Serine--tRNA ligase, cytoplasmic (SARS1) in Homo sapiens [P49591] (entries 1 to 287 of 1151)

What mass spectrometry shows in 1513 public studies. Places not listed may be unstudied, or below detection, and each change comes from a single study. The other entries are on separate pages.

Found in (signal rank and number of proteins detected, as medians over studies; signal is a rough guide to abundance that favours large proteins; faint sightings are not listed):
  COR-L24 cells [#150 of 8500 (1 study)]
  SCaBER cells [#130 of 5400 (1 study)]
  lung microvascular endothelial cells [#120 of 4600 (1 study)]
  PANC-1 and stellate cell co-culture [#88 of 2200 (1 study)]
  placenta barrier model [#160 of 7000 (1 study)]
  fibroblasts (Homo sapiens with human cytomegalovirus) [#160 of 6600 (1 study)]
  WM239A cells [#180 of 7200 (1 study)]
  MDA-MB-231-LM2 cells [#170 of 5600 (1 study)]
  patient-derived tumoroids [#200 of 6600 (1 study)]
  lentoid bodies [#240 of 8700 (1 study)]
  mammary epithelial and breast cancer cell lines [#200 of 4300 (1 study)]
  neuroblastoma cells [#160 of 2700 (2 studies, 150 to 170)]
  A1847 cells [#200 of 4400 (1 study)]
  induced neurons [#260 of 6400 (5 studies, 76 to 990)]
  A431/CCKBR cells [#200 of 3500 (1 study)]
  H4 neuroglioma cells [#200 of 3500 (1 study)]
  metastatic pancreatic ductal adenocarcinoma tumor [#290 of 7000 (1 study)]
  memory T cells [#260 of 5500 (1 study)]
  BT-20 cells [#220 of 4000 (1 study)]
  bone marrow reticulocytes [#150 of 1700 (1 study)]
  NCI-H838 cells [#200 of 3100 (1 study)]
  lymphoma cell lines [#340 of 9100 (1 study)]
  SaOS-2 cells [#260 of 5400 (2 studies, 200 to 330)]
  CD4+CCR6+ T cells [#250 of 5000 (1 study)]
  Ewing sarcoma xenograft tumors (Homo sapiens with Mus musculus) [#270 of 5600 (1 study)]
  NCI-H660 cells [#350 of 9500 (1 study)]
  iPSC-derived neurons [#300 of 6800 (6 studies, 160 to 800)]
  choroid plexus organoids [#290 of 6300 (1 study)]
  naive T cells [#270 of 5400 (1 study)]
  iPSC-derived endothelial cells [#310 of 6700 (1 study)]
  differentiated neural progenitor cells [#290 of 5900 (1 study)]
  cortical organoids [#270 of 4800 (5 studies, 160 to 610)]
  293T cells (Homo sapiens with Severe acute respiratory syndrome coronavirus 2) [#340 of 7600 (1 study)]
  MKL-1 cells (Homo sapiens with Merkel cell polyomavirus) [#250 of 3900 (1 study)]
  NCH82 cells [#210 of 2600 (1 study)]
  HUVEC-CS cells [#320 of 5900 (1 study)]
  293T cells [#300 of 5400 (2 studies, 250 to 350)]
  mesangial cells [#340 of 6800 (1 study)]
  SW1463 cells [#390 of 8600 (1 study)]
  dental pulp stem cells [#280 of 4400 (1 study)]
  SK-N-BE(2)-C cells [#290 of 4700 (1 study)]
  iPSC-derived myoblasts [#320 of 5700 (1 study)]
  epidermis of skin equivalent [#260 of 3700 (1 study)]
  1321N1 cells [#450 of 11000 (1 study)]
  articular chondrocytes [#370 of 7200 (1 study)]
  PSN1 cells [#410 of 8900 (1 study)]
  H4 cells [#320 of 5100 (1 study)]
  organotypic epidermis [#370 of 6700 (1 study)]
  KCNR cells [#420 of 8700 (1 study)]
  SK-N-BE(2) cells (Homo sapiens with Human alphaherpesvirus 3) [#340 of 5600 (1 study)]
  VL-17A cells [#360 of 6100 (1 study)]
  Ramos cells [#310 of 4500 (5 studies, 250 to 500)]
  bone marrow stromal stem cells [#280 of 3700 (1 study)]
  pluripotent stem cells [#360 of 5600 (1 study)]
  dermal lymphatic endothelial cells [#320 of 4600 (1 study)]
  double-positive cells [#360 of 5800 (1 study)]
  midbrain organoids [#320 of 4400 (2 studies, 240 to 390)]
  K562 cells [#360 of 5700 (22 studies, middle half 270 to 430)]
  OVCAR-8 cells [#370 of 6000 (3 studies, 260 to 670)]
  bladder cancer cell lines [#340 of 4900 (1 study)]
  HFFF2 cells (Homo sapiens with Human betaherpesvirus 5) [#400 of 6800 (1 study)]
  U1 cells (Homo sapiens with Human immunodeficiency virus 1) [#390 of 6400 (1 study)]
  143B cells [#330 of 4500 (1 study)]
  pancreatic stellate cells [#250 of 2600 (2 studies, 44 to 460)]
  iPSC-derived neural cells [#450 of 8300 (1 study)]
  retinal pigment epithelium [#420 of 7100 (1 study)]
  OECM-1 cells [#410 of 6700 (1 study)]
  stem cell-derived cerebral organoids [#380 of 5600 (1 study)]
  conventional CD4+ T cells [#280 of 3000 (1 study)]
  HEK293T cells (Homo sapiens with Severe acute respiratory syndrome coronavirus 2) [#370 of 5200 (1 study)]
  SK-MEL-28 cells [#440 of 7000 (2 studies, 310 to 560)]
  BT-549 cells [#400 of 5900 (4 studies, 220 to 640)]
  HFFF-TERT fibroblasts (Homo sapiens with human cytomegalovirus) [#400 of 5800 (1 study)]
  colon cancer cells [#410 of 6100 (1 study)]
  meibomian gland carcinoma cells [#320 of 3800 (1 study)]
  THP-1 cells (Homo sapiens with Semliki Forest virus) [#370 of 4900 (1 study)]
  NCI-H23 cells [#390 of 5400 (2 studies, 370 to 400)]
  LPS141 cells [#430 of 6600 (1 study)]
  MFM223 and MDA-MB-231 cells [#440 of 6900 (1 study)]
  ACH-3P cells [#280 of 2600 (1 study)]
  neurons [#410 of 5800 (1 study)]
  MDA-MB-468 cells [#380 of 4800 (4 studies, 330 to 460)]
  osteoblasts [#460 of 7100 (1 study)]
  iPSC-derived midbrain progenitor cells [#450 of 6700 (1 study)]
  KM12C cells [#460 of 6800 (1 study)]
  Huh7 xenograft tumor (Homo sapiens with Mus musculus) [#370 of 4400 (1 study)]
  limbal epithelial stem cells [#360 of 4100 (1 study)]
  HMy2.C1R cells [#500 of 7700 (1 study)]
  CA1 region of hippocampus [#410 of 5300 (1 study)]
  WI-38 cells [#280 of 2500 (1 study)]
  RKO cells [#410 of 5200 (9 studies, middle half 310 to 660)]
  SEM cells [#510 of 8100 (1 study)]
  lymphoblastoid cells [#340 of 3600 (2 studies, 320 to 360)]
  AC16 cells [#460 of 6500 (2 studies, 430 to 490)]
  CHME3 cells [#360 of 3800 (1 study)]
  HFFF-TERT fibroblasts [#480 of 6900 (2 studies, 360 to 600)]
  pancreatic neuroendocrine neoplasm [#490 of 7000 (1 study)]
  2102Ep cells [#330 of 3200 (1 study)]
  glioma stem cells [#490 of 7000 (3 studies, 230 to 710)]
  HepAD38 cells [#390 of 4400 (1 study)]
  cerebral organoids [#430 of 5400 (9 studies, middle half 380 to 590)]
  MAST109 cells [#550 of 8700 (1 study)]
  A431 cells [#460 of 6200 (4 studies, 390 to 1700)]
  GAMG cells [#490 of 7000 (2 studies, 380 to 600)]
  BJ-5ta cells [#470 of 6400 (1 study)]
  LS180 cells [#620 of 11000 (1 study)]
  skin organoid epidermis [#500 of 7100 (1 study)]
  diffuse intrinsic pontine glioma cells [#310 of 2600 (1 study)]
  NCI-H1650 cells [#350 of 3300 (1 study)]
  brain microvascular endothelial cells [#440 of 5300 (3 studies, 350 to 920)]
  Flp-In 293 cells [#530 of 7700 (1 study)]
  bone marrow mesenchymal stromal cells [#420 of 4800 (2 studies, 350 to 480)]
  astrocytes [#380 of 4000 (3 studies, 320 to 600)]
  regulatory T cells [#340 of 3100 (1 study)]
  pancreas [#370 of 3600 (6 studies, 270 to 920)]
  UPMD2 cells [#350 of 3200 (1 study)]
  reticulocytes [#210 of 1200 (1 study)]
  trophectoderm-like cells [#570 of 8600 (1 study)]
  myoblasts (Homo sapiens with Zika virus) [#360 of 3300 (1 study)]
  KM12L4a cells [#470 of 5600 (1 study)]
  MEG-01 cells [#530 of 7300 (2 studies, 440 to 620)]
  metastatic tumor [#290 of 2100 (1 study)]
  NB1 cells [#570 of 8300 (2 studies, 220 to 920)]
  Ewing sarcoma cells [#540 of 7300 (1 study)]
  SK-N-BE(2) cells [#510 of 6600 (2 studies, 350 to 670)]
  HAP1 cells [#530 of 7000 (12 studies, middle half 430 to 720)]
  TIG-3 cells [#520 of 6700 (1 study)]
  iPSC-derived cortical neurons [#470 of 5500 (2 studies, 220 to 730)]
  intestinal epithelial cell monolayers [#480 of 5500 (1 study)]
  mesenchymal stem cells [#450 of 4800 (4 studies, 330 to 1800)]
  exocrine pancreas [#490 of 5800 (2 studies, 270 to 720)]
  endothelial cells [#340 of 2700 (2 studies, 160 to 510)]
  cultured cancer cells [#590 of 8300 (1 study)]
  CD3+ T cells [#360 of 3100 (1 study)]
  CaOV3 cells [#460 of 5000 (1 study)]
  IMR-32 cells [#370 of 3200 (1 study)]
  HFFF-TERT fibroblasts (Homo sapiens with Human betaherpesvirus 5) [#550 of 7000 (2 studies, 420 to 690)]
  bone marrow stromal cells [#350 of 2800 (2 studies, 340 to 360)]
  LM3 cells [#480 of 5300 (1 study)]
  alveolar type 2 epithelial cells [#340 of 2600 (1 study)]
  N/TERT keratinocytes [#460 of 4700 (1 study)]
  Hs68 cells [#230 of 1200 (1 study)]
  JeKo-1 cells [#500 of 5500 (1 study)]
  LNCaP cells [#480 of 5000 (8 studies, middle half 420 to 570)]
  SiHa cells (Homo sapiens with Human papillomavirus type 16) [#430 of 3900 (1 study)]
  RD cells [#610 of 7700 (2 studies, 410 to 810)]
  KYSE-270 cells [#630 of 8300 (1 study)]
  adrenal medulla [#340 of 2400 (1 study)]
  medulloblastoma [#610 of 7700 (2 studies, 500 to 720)]
  cancer-associated fibroblasts [#580 of 6700 (2 studies, 520 to 630)]
  B-ALL cells [#300 of 1800 (1 study)]
  ERα-CALUX cells [#480 of 4700 (1 study)]
  trophoblast stem cells [#510 of 5200 (2 studies, 430 to 590)]
  KMS-34 cells [#480 of 4700 (1 study)]
  BLM cells [#620 of 7700 (1 study)]
  cardiac fibroblasts [#400 of 3200 (2 studies, 370 to 430)]
  glioblastoma tumor [#400 of 3100 (1 study)]
  pericytes [#580 of 6500 (1 study)]
  Hs 578T cells [#530 of 5500 (1 study)]
  cartilage chondrocytes [#400 of 3100 (1 study)]
  Mast97 cells [#680 of 8700 (1 study)]
  patient-derived glioblastoma cells [#460 of 4100 (1 study)]
  luminal progenitor cells [#560 of 5800 (1 study)]
  iPSC-derived midbrain dopaminergic neurons [#600 of 6800 (2 studies, 570 to 630)]
  HCC1937 cells [#470 of 4100 (1 study)]
  olfactory neuroepithelial cells [#400 of 2900 (1 study)]
  Jurkat cells [#560 of 5600 (19 studies, middle half 460 to 790)]
  A673 cells [#570 of 5900 (2 studies, 370 to 780)]
  HFFF-TERT fibroblasts (Homo sapiens with Vaccinia virus) [#620 of 6900 (2 studies, 480 to 760)]
  prostate tumor orthograft (Homo sapiens with Mus musculus) [#410 of 3000 (1 study)]
  HEK293T cells [#530 of 4900 (49 studies, middle half 390 to 680)]
  451Lu cells [#470 of 4000 (1 study)]
  liver sinusoidal endothelial cells [#620 of 6800 (1 study)]
  bronchial epithelial cells (Homo sapiens with Severe acute respiratory syndrome-related coronavirus) [#560 of 5400 (1 study)]
  HEK293 Flp-In cells [#690 of 8400 (1 study)]
  NCI-H929 cells [#700 of 8500 (1 study)]
  3D bone model [#440 of 3300 (1 study)]
  bronchial epithelial cells (Homo sapiens with Severe acute respiratory syndrome coronavirus 2) [#560 of 5400 (1 study)]
  iPSC-derived dopaminergic neurons [#710 of 8800 (1 study)]
  THP-1 macrophages (Homo sapiens with Vaccinia virus) [#650 of 7200 (1 study)]
  intestinal organoid monolayers (Homo sapiens with microbial community) [#610 of 6300 (1 study)]
  skeletal muscle myotubes [#450 of 3400 (2 studies, 360 to 540)]
  SKOV3-IP1 cells [#610 of 6300 (1 study)]
  synovial membrane [#640 of 7000 (1 study)]
  BE(2)-C cells [#570 of 5400 (2 studies, 400 to 740)]
  hepatocyte-like cells [#440 of 3300 (1 study)]
  medulla oblongata [#420 of 2900 (1 study)]
  WaGa cells (Homo sapiens with Merkel cell polyomavirus) [#500 of 4200 (1 study)]
  GP2d cells [#610 of 6200 (1 study)]
  HFFF2 cells [#640 of 6700 (1 study)]
  UM-UC-3 cells [#500 of 4100 (2 studies, 440 to 560)]
  UT-7 cells [#600 of 5900 (1 study)]
  HCC38 cells [#240 of 960 (1 study)]
  H441 cells [#680 of 7600 (3 studies, 580 to 1600)]
  Merkel cell carcinoma xenograft tumor (Homo sapiens with Mus musculus) [#810 of 11000 (1 study)]
  NIH:OVCAR-3 cells [#550 of 4900 (1 study)]
  PC-3 cells [#600 of 5800 (10 studies, middle half 480 to 730)]
  HUVEC [#610 of 6000 (7 studies, 310 to 930)]
  A2780 cells [#620 of 6100 (4 studies, 280 to 750)]
  U-87 MG cells [#570 of 5200 (4 studies, 380 to 1200)]
  telencephalic organoids [#610 of 5900 (1 study)]
  myoblasts [#410 of 2700 (2 studies, 340 to 480)]
  MDA-MB-231 cells [#510 of 4100 (39 studies, middle half 430 to 680)]
  pericytes (Homo sapiens with Human immunodeficiency virus 1 with Severe acute respiratory syndrome coronavirus 2) [#640 of 6500 (1 study)]
  T-REx-293 cells [#670 of 7100 (2 studies)]
  enteroids [#630 of 6300 (1 study)]
  NCI-H1975 cells [#590 of 5500 (2 studies, 470 to 710)]
  cholangiocytes [#690 of 7500 (1 study)]
  iPSC-derived neuronal cells [#700 of 7600 (1 study)]
  C-28/I2 cells [#500 of 3800 (1 study)]
  H226 cells [#450 of 3100 (1 study)]
  JJN-3 cells [#740 of 8400 (1 study)]
  endothelial colony forming cells [#740 of 8300 (1 study)]
  RPMI-8226 cells [#640 of 6200 (2 studies, 620 to 650)]
  bone marrow mesenchymal progenitor cells [#480 of 3500 (1 study)]
  HCC827 cells [#540 of 4500 (2 studies, 230 to 850)]
  SW480 and SW620 cells [#490 of 3700 (1 study)]
  LNCaP AI cells [#670 of 6700 (1 study)]
  colon mucosa [#500 of 3700 (4 studies, 490 to 720)]
  primary hepatocytes [#570 of 4900 (3 studies, 560 to 630)]
  HLE-B3 cells [#560 of 4600 (1 study)]
  CD8+ CAR-T cells [#660 of 6400 (1 study)]
  LS1034 cells [#730 of 7900 (1 study)]
  PNT1A cells [#600 of 5300 (1 study)]
  MOLT-4 cells [#620 of 5600 (2 studies, 540 to 690)]
  medulloblastoma tumor [#750 of 8300 (1 study)]
  HPB-ALL cells [#470 of 3200 (1 study)]
  MCF7 and T47D cells [#710 of 7400 (1 study)]
  low-grade serous ovarian carcinoma cell lines [#610 of 5500 (1 study)]
  BeWo b30 cells [#530 of 4000 (1 study)]
  DU145 cells [#660 of 6200 (2 studies, 640 to 660)]
  MKN cells [#390 of 2200 (1 study)]
  SW620 cells [#670 of 6500 (5 studies, 460 to 1000)]
  22Rv1 cells [#590 of 5100 (9 studies, middle half 480 to 720)]
  MCF7 cells [#540 of 4200 (35 studies, middle half 320 to 810)]
  SGBS preadipocytes [#430 of 2600 (1 study)]
  UPMM3 cells [#480 of 3200 (1 study)]
  iPS cells [#490 of 3400 (5 studies, 400 to 680)]
  Ishikawa cells [#620 of 5400 (2 studies, 600 to 650)]
  pericytes (Homo sapiens with Severe acute respiratory syndrome coronavirus 2) [#690 of 6500 (1 study)]
  MEL202 R625G-DEG cells [#760 of 7900 (1 study)]
  valve interstitial cells [#750 of 7600 (1 study)]
  KM12SM cells [#700 of 6700 (1 study)]
  entorhinal cortex [#600 of 4800 (1 study)]
  neural progenitor cells [#540 of 4000 (6 studies, 160 to 940)]
  SK-OV-3 cells [#540 of 3900 (5 studies, 200 to 820)]
  fibroblasts [#650 of 5700 (6 studies, 450 to 1400)]
  H1299 cells [#740 of 7300 (3 studies, 580 to 1100)]
  bone marrow mesenchymal stem cells [#550 of 4000 (3 studies, 400 to 740)]
  tumor interstitial fluid [#410 of 2200 (1 study)]
  LP-1 cells [#780 of 8100 (1 study)]
  HBEC3-KT cells [#590 of 4600 (1 study)]
  induced pluripotent stem cells [#730 of 7000 (20 studies, middle half 600 to 980)]
  HEK293 cells [#640 of 5500 (52 studies, middle half 470 to 770)]
  skin fibroblasts [#550 of 3900 (10 studies, middle half 450 to 630)]
  MIA PaCa-2 cells [#620 of 5100 (13 studies, middle half 470 to 800)]
  AML cells [#670 of 5800 (4 studies, 440 to 2400)]
  Panc-1 cells [#650 of 5600 (8 studies, middle half 560 to 790)]
  SET-2 cells [#670 of 5900 (1 study)]
  DLD-1 cells [#570 of 4200 (8 studies, middle half 420 to 690)]
  HaCaT cells (Homo sapiens with Human alphaherpesvirus 1) [#670 of 5800 (1 study)]
  iPSC-derived cardiac cells [#730 of 6800 (1 study)]
  Huh1 cells [#680 of 5900 (2 studies, 600 to 750)]
  liver endothelial cells [#810 of 8400 (1 study)]
  A375 cells [#670 of 5600 (16 studies, middle half 610 to 900)]
  dorsolateral prefrontal cortex [#480 of 2800 (1 study)]
  osteosarcoma cells [#750 of 7100 (1 study)]
  SD-1 cells [#680 of 5700 (1 study)]
  Tig120 fibroblasts [#520 of 3500 (1 study)]
  ECRF24 cells [#520 of 3300 (1 study)]
  SW480 cells [#740 of 6700 (8 studies, middle half 600 to 980)]
  RD cells (Homo sapiens with Enterovirus A71) [#460 of 2600 (1 study)]
  2-cell embryo [#700 of 6100 (1 study)]
  HL-60 cells [#610 of 4600 (6 studies, 410 to 1400)]
  tumor pericytes [#680 of 5600 (1 study)]
  naive pluripotent stem cells [#600 of 4300 (1 study)]
  OCI-AML3 cells [#600 of 4300 (3 studies, 510 to 1100)]
  umbilical vein endothelial cells [#590 of 4100 (6 studies, 290 to 830)]
  stem cell-derived cardiomyocyte aggregates [#580 of 4000 (1 study)]
  PeTa cells [#560 of 3700 (1 study)]
  EGI-1 cells [#700 of 5800 (1 study)]
  adipocytes [#560 of 3700 (2 studies, 450 to 670)]
  germinal vesicle oocytes [#710 of 6000 (1 study)]
  internal thoracic artery endothelial cells [#500 of 3000 (1 study)]
  pancreatic β-like cell spheroids [#450 of 2400 (1 study)]
  SK-MEL-2 cells [#750 of 6600 (1 study)]
  OV81.2 cells [#780 of 7200 (1 study)]